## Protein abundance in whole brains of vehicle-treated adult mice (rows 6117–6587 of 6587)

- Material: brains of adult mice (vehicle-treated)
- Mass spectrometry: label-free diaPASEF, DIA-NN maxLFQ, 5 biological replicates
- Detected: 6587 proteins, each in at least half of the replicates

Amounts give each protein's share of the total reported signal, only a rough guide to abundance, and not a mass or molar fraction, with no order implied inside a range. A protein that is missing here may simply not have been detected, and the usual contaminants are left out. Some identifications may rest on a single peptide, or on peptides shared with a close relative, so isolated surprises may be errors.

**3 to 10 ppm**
- 2700097O09Rik [Q6PGK3]
- Abca5 [Q8K448]
- Acad11 [Q80XL6]
- Actmap [J3QPC3]
- Aff4 [Q9ESC8]
- Akap11 [E9Q777]
- Akap8 [Q9DBR0]
- Ankhd1 [E9PUR0]
- Arel1 [Q8CHG5]
- Arhgap20 [Q6IFT4]
- Arhgef18 [Q6P9R4]
- Armcx3 [Q8BHS6]
- Armcx4 [E9PWM3]
- Atf2 [P16951]
- Atg101 [Q9D8Z6]
- Bhmt [O35490]
- Bloc1s3 [Q5U5M8]
- Bod1l [E9Q6J5]
- Camk2n1 [Q6QWF9]
- Cartpt [P56388]
- Ccnl1 [Q52KE7]
- Ccnl2 [Q9JJA7]
- Cd93 [O89103]
- Cdc26 [Q99JP4]
- Cemip2 [Q5FWI3]
- Cerk [Q8K4Q7]
- Cers2 [Q924Z4]
- Chd7 [A2AJK6]
- Clgn [P52194]
- Cpne8 [Q9DC53]
- Cradd [O88843]
- Cstpp1 [Q8BHR8]
- Cyb5d2 [Q5SSH8]
- Cyp4f14 [Q9EP75]
- Dalrd3 [Q6PJN8]
- Disp2 [Q8CIP5]
- Dnmt3a [O88508]
- Dock2 [Q8C3J5]
- Dync2li1 [Q8K0T2]
- Eef1akmt2 [Q9D853]
- Eef1akmt4-Ece2 [P0DPD9]
- Ehbp1l1 [Q99MS7]
- Enpep [P16406]
- Ep400 [Q8CHI8]
- Ercc3 [P49135]
- Evi5 [P97366]
- F3 [P20352]
- Fam114a1 [Q9D281]
- Fam124a [D3Z5V4]
- Fastkd5 [Q7TMV3]
- Faxc [Q3UMF9]
- Fbxo45 [Q8K3B1]
- Fcer1g [P20491]
- Fcho1 [Q8K285]
- Fhod3 [Q76LL6]
- Flrt3 [Q8BGT1]
- Fuca2 [Q99KR8]
- Fut9 [O88819]
- Gbp5 [Q8CFB4]
- Gemin4 [Q6P6L6]
- Golph3l/Golph3 [Q8R088]
- Gpatch8 [A2A6A1]
- Grp [Q8R1I2]
- Gsta2/Gsta1/Gsta3 [P10648]
- Hddc3 [Q9D114]
- Hmox1 [P14901]
- Hs2st1 [Q8R3H7]
- Ift27 [Q9D0P8]
- Igfbp2 [P47877]
- Ints1 [Q6P4S8]
- Ints5 [Q8CHT3]
- Islr [Q6GU68]
- Jpt1 [P97825]
- Kcnip1 [Q9JJ57]
- Kcnn2 [P58390]
- Kcnq2 [Q9Z351]
- Kcnq5/Kcnq2 [Q9JK45]
- Kiaa0319 [Q5SZV5]
- Krtcap2 [Q5RL79]
- Ksr2 [Q3UVC0]
- L3hypdh [Q9CXA2]
- Lgi4 [Q8K1S1]
- Lmf2 [Q8C3X8]
- Lpin1 [Q91ZP3]
- Lratd1 [Q9D650]
- Lrch2 [Q3UMG5]
- Mad2l1bp [Q9DCX1]
- Map3k2 [Q61083]
- Mapk9 [Q9WTU6]
- Mast4 [Q811L6]
- Mblac1 [Q8BWY4]
- Med1 [Q925J9]
- Mrgbp [Q9DAT2]
- Mrpl30 [Q9D7N6]
- Mrto4 [Q9D0I8]
- Msl1 [Q6PDM1]
- mt-Nd3 [P03899]
- Mup3 [P04939]
- Mustn1 [Q99JI1]
- Nat2 [P50295]
- Nat9 [Q3UG98]
- Ndufa7 [Q9Z1P6]
- Nek3 [Q9R0A5]
- Nmnat2 [Q8BNJ3]
- Patj [Q63ZW7]
- Pawr [Q925B0]
- Paxip1 [Q6NZQ4]
- Paxx [Q8K0Y7]
- Pcf11 [G3X9Z4]
- Peg3 [Q3URU2]
- Pgghg [Q8BP56]
- Phf5a [P83870]
- Phykpl [Q8R1K4]
- Pipox [Q9D826]
- Pkia [P63248]
- Plaat3 [Q8R3U1]
- Pld1 [Q9Z280]
- Polr3a [B2RXC6]
- Ppcs [Q8VDG5]
- Ptk7 [Q8BKG3]
- Pxmp2 [P42925]
- Q8K207, Uncharacterized protein C1orf21 homolog
- Ralgapa2 [A3KGS3]
- Rasip1 [Q3U0S6]
- Rassf2 [Q8BMS9]
- Rbfa [Q6P3B9]
- Rbm12b2 [Q66JV4]
- Rbm15b [Q6PHZ5]
- Rcbtb2 [Q99LJ7]
- Rgs8 [Q8BXT1]
- Ric1 [Q69ZJ7]
- Rit1 [P70426]
- Rnaset2a/Rnaset2b [C0HKG5]
- Rnf141 [Q99MB7]
- Rpusd3 [Q14AI6]
- Rrn3 [B2RS91]
- Rxrb [P28704]
- Scaf1 [Q5U4C3]
- Scgb2b2 [Q6UGQ3]
- Sergef [Q80YD6]
- Serpinb6b [O08804]
- Sgsh [Q9EQ08]
- Sh3pxd2a [O89032]
- Shb [Q6PD21]
- Siae [P70665]
- Slc4a1 [P04919]
- Slc6a2 [O55192]
- Slc9a7 [Q8BLV3]
- Slitrk2 [Q810C0]
- Snx19 [Q6P4T1]
- Snx25 [Q3ZT31]
- Spata20 [Q80YT5]
- Specc1l [Q2KN98]
- Sphk1 [Q8CI15]
- Sstr2 [P30875]
- Stom [P54116]
- Stxbp4 [Q9WV89]
- Tbc1d16 [A2ABG4]
- Tbp [P29037]
- Tcf4 [Q60722]
- Tle1 [Q62440]
- Tm9sf1 [Q9DBU0]
- Tmcc3 [Q8R310]
- Tmem104 [Q3TB48]
- Tmem127 [Q8BGP5]
- Tmem62 [Q8BXJ9]
- Tnfaip3 [Q60769]
- Trex1 [Q91XB0]
- Trim35 [Q8C006]
- Triqk [B2B9E1]
- Trir [Q9D735]
- Trpm3 [J9S314]
- Tspan13 [Q9D8C2]
- Tspan6 [O70401]
- Tulp4 [Q9JIL5]
- Tut7 [Q5BLK4]
- Ube2j1 [Q9JJZ4]
- Ubtd2 [Q6PGH0]
- Ufsp1 [Q9CZP0]
- Unc119b [Q8C4B4]
- Usp38 [Q8BW70]
- Vwa5b1 [A9Z1V5]
- Wapl [Q65Z40]
- Wdr73 [Q9CWR1]
- Zbtb20 [Q8K0L9]
- Zc3h18 [Q0P678]

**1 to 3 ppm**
- Abtb2 [Q7TQI7]
- Acat3 [Q80X81]
- Acy3 [Q91XE4]
- Adgrb3 [Q80ZF8]
- Afap1 [Q80YS6]
- Ahctf1 [Q8CJF7]
- Ankfn1 [A0A571BF63]
- Aox3 [G3X982]
- Ap4e1 [Q80V94]
- Apaf1 [O88879]
- Apob [E9Q414]
- Ark2n [Q8BH50]
- Armcx2 [Q6A058]
- Asb1 [Q9WV74]
- Atg14 [Q8CDJ3]
- Atp23 [Q9CWQ3]
- Atrnl1 [Q6A051]
- Aven [Q9D9K3]
- Azgp1 [Q64726]
- B3gat1 [Q9CW73]
- Bloc1s5 [Q8R015]
- Bok [O35425]
- Bop1 [P97452]
- Bpifb9a [Q80XI7]
- Brat1 [Q8C3R1]
- Brix1 [Q9DCA5]
- Btbd2 [E9PUS2]
- Btd [Q8CIF4]
- Cables1 [Q9ESJ1]
- Casp8 [O89110]
- Ccdc86 [Q9JJ89]
- Ccnt1 [Q9QWV9]
- Cd14 [P10810]
- Cdh5 [P55284]
- Cdr2l [A2A6T1]
- Cers1 [P27545]
- Chil3 [O35744]
- Chst2 [Q80WV3]
- Cntn6 [Q9JMB8]
- Cobll1 [Q3UMF0]
- Copz2 [Q9JHH9]
- Cox17 [P56394]
- Cpn1 [Q9JJN5]
- Csmd3 [Q80T79]
- Csrp2 [P97314]
- Cuedc1 [Q8R3V6]
- Dchs1 [E9PVD3]
- Dctpp1 [Q9QY93]
- Ddx47 [Q9CWX9]
- Decr2 [Q9WV68]
- Dhx8 [A2A4P0]
- Dicer1 [Q8R418]
- Dixdc1 [Q80Y83]
- Dlc1 [Q9R0Z9]
- Dnaaf5 [B9EJR8]
- Dnajc9 [Q91WN1]
- Dnlz [Q9D113]
- Dpm3 [Q9D1Q4]
- Dtnbp1 [Q91WZ8]
- Dvl3 [Q61062]
- Dynlt1 [P51807]
- Echdc3 [Q9D7J9]
- Eif1ad [Q3THJ3]
- Eif2d [Q61211]
- Enc1 [O35709]
- Entpd6 [Q3U0P5]
- Entrep2 [Q6A044]
- Epha7/Epha6 [Q61772]
- Eral1 [Q9CZU4]
- Evi2a [P20934]
- Exosc3 [Q7TQK4]
- Faim2 [Q8K097]
- Fam107a [Q78TU8]
- Fam89b [Q9QUI1]
- Fbxw5 [Q9QXW2]
- Fbxw9 [F8VPX2]
- Fcgr2 [P08101]
- Foxo1 [Q9R1E0]
- Foxred2 [Q3USW5]
- Frat1/Frat2 [P70339]
- Frs2 [Q8C180]
- Gca [Q8VC88]
- Gch1 [Q05915]
- Gng8 [P63078]
- Golm1 [Q91XA2]
- Gpr162 [Q3UN16]
- Gpr89 [Q8BS95]
- Gtf2e2 [Q9D902]
- Gtf2h3 [Q8VD76]
- Gtf3c2 [Q8BL74]
- Hal [P35492]
- Heatr5a [Q5PRF0]
- Icam1 [P13597]
- Ifit1 [Q64282]
- Ifit2 [Q64112]
- Igfbp6 [P47880]
- Igfbp7 [Q61581]
- Igha [A0A0A6YXW6]
- Igtp [Q9DCE9]
- Inmt [P40936]
- Irgm1 [Q60766]
- Irs1 [P35569]
- Iws1 [Q8C1D8]
- Jakmip2 [D3YXK0]
- Jph1 [Q9ET80]
- Jph3 [Q9ET77]
- Kbtbd6 [E9PYD7]
- Kcnk1 [O08581]
- Kctd14 [A0A0U1RNG7]
- Kdm5b [Q80Y84]
- Ldlrap1 [Q8C142]
- Leprot [O89013]
- Lgals9 [O08573]
- Lingo3 [Q6GQU6]
- Lipt1 [Q8VCM4]
- Lrfn4 [Q80XU8]
- Lsm3 [P62311]
- Lsp1 [P19973]
- Ltf [P08071]
- Lyar [Q08288]
- Map2k5 [Q9WVS7]
- Mau2 [Q9D2X5]
- Mbnl1 [Q9JKP5]
- Mcmbp [Q8R3C0]
- Mctp1 [E9PV86]
- Med31 [Q9CXU1]
- Mef2c [Q8CFN5]
- Meis2 [P97367]
- Mettl3 [Q8C3P7]
- Mrps18a [Q99N85]
- Mup20 [Q5FW60]
- Mup4 [P11590]
- Myrip [Q8K3I4]
- Naa10 [Q9QY36]
- Nat14 [Q8BVG8]
- Ncf1 [Q09014]
- Ncf2 [O70145]
- Ncoa6 [Q9JL19]
- Ndor1 [A2AI05]
- Nectin2 [P32507]
- Nek6 [Q9ES70]
- Nsg1 [Q62092]
- Nts [Q9D3P9]
- Oxt [P35454]
- P18528, Ig heavy chain V region 6.96
- Palm3 [A2TJV2]
- Panx2 [Q6IMP4]
- Paqr9 [Q6TCG2]
- Pbx1 [P41778]
- Pdcd2 [P46718]
- Pdpn [Q62011]
- Pet117 [P0DJF2]
- Pik3cd [O35904]
- Plekhg1 [A0A5F8MPP0]
- Pogz [Q8BZH4]
- Pold2 [O35654]
- Polr3b [P59470]
- Ppic [P30412]
- Q922M7, Ashwin
- Rab32 [Q9CZE3]
- Rad21 [Q61550]
- Rbm19 [Q8R3C6]
- Rbpj [P31266]
- Rbpms [Q9WVB0]
- Rfc1 [P35601]
- Rfc3 [Q8R323]
- Rfxap [Q8VCG9]
- Rims2 [Q9EQZ7]
- Rint1 [Q8BZ36]
- Ripk1 [Q60855]
- Rnf130 [Q8VEM1]
- Rnf157 [Q3TEL6]
- Rnf2 [Q9CQJ4]
- Rpp38 [Q80UU2]
- Rrp7a [Q9D1C9]
- Rsbn1 [Q80T69]
- Rsrc2 [A2RTL5]
- Saa1 [P05366]
- Saysd1 [Q8K190]
- Scaf11 [E9PZM7]
- Scn8a [Q9WTU3]
- Sema6a [O35464]
- Septin14 [Q9DA97]
- Serhl [Q9EPB5]
- Serpina6 [Q06770]
- Sgf29 [Q9DA08]
- Sh3rf3 [Q8C120]
- Shc2 [Q8BMC3]
- Sik2 [Q8CFH6]
- Sirt1 [Q923E4]
- Slc25a40 [Q8BGP6]
- Slc25a42 [Q8R0Y8]
- Slc36a1 [Q8K4D3]
- Slc36a4 [Q8CH36]
- Slc50a1 [Q9CXK4]
- Snn [P61807]
- Snx13 [Q6PHS6]
- Sppl2a [Q9JJF9]
- Ss18 [Q62280]
- Ssu72 [Q9CY97]
- Stat6 [P52633]
- Stxbp2 [Q64324]
- Supt16h [Q920B9]
- Supt7l [Q9CZV5]
- Taf5 [Q8C092]
- Taok3 [Q8BYC6]
- Tfb1m [Q8JZM0]
- Tgs1 [Q923W1]
- Them7 [Q9DCP4]
- Timp2 [P25785]
- Tma16 [Q9CR02]
- Tmem130 [Q6NXM3]
- Tmem132c [Q8CEF9]
- Tmem178a [Q9CZ16]
- Tmem186 [Q9CR76]
- Tmem231 [Q3U284]
- Tmem271rt [A0A1Y7VLQ2]
- Tnrc6b [Q8BKI2]
- Tnrc6c [Q3UHC0]
- Tor1b [Q9ER41]
- Tor2a [Q8R1J9]
- Tro [Q6DIC6]
- Tspan15 [F7BWT7]
- Tspan31 [Q9CQ88]
- Uba52 [P62984]
- Uba7 [Q9DBK7]
- Ube2e2 [Q91W82]
- Ubr5 [Q80TP3]
- Uck2 [Q99PM9]
- Ugcg [O88693]
- Unc79 [Q0KK59]
- Usp12 [Q9D9M2]
- Vtn [P29788]
- Wipi2 [Q80W47]
- Wtap [Q9ER69]
- Ythdf2 [Q91YT7]
- Zc3h12b [G3X9I7]
- Zdhhc8 [Q5Y5T5]
- Zeb2 [Q9R0G7]
- Zfand5 [O88878]
- Zfpl1 [Q9DB43]
- Zmat3 [O54836]
- Znf148 [Q61624]
- Znf346 [Q9R0B7]

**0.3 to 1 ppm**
- Abcd1 [P48410]
- Acox2 [Q9QXD1]
- Actr8 [Q8R2S9]
- Arhgap45 [Q3TBD2]
- Atxn1l [P0C7T6]
- Ccnk [O88874]
- Dnaaf9 [Q7TT23]
- Extl1 [Q9JKV7]
- Fbxo11 [Q7TPD1]
- Fstl5 [Q8BFR2]
- Glyctk [Q8QZY2]
- Hirip3 [Q8BLH7]
- Hpgds [Q9JHF7]
- Isy1 [Q69ZQ2]
- Klc3 [Q91W40]
- Megf9 [Q8BH27]
- Nccrp1 [G3X9C2]
- Npr1 [P18293]
- Nsmce3 [Q9CPR8]
- Opa3 [Q505D7]
- Pcdh19 [Q80TF3]
- Pde5a [Q8CG03]
- Polr1d [P97304]
- Ptprc [P06800]
- Rimklb [Q80WS1]
- Saa4 [P31532]
- Sall2 [Q9QX96]
- Sco2 [Q8VCL2]
- Sec61a1 [P61620]
- Sec61a2 [Q9JLR1]
- Shprh [Q7TPQ3]
- Spen [Q62504]
- Tfdp1 [Q08639]
- Tradd [Q3U0V2]
- Trip10 [Q8CJ53]
- Tyw3 [Q8BSA9]
- Ube2e1 [P52482]
- Unc5b [Q8K1S3]
- Uxs1 [Q91XL3]
- Vma12 [Q5SYH2]

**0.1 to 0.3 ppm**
- Mideas [E9Q2I4]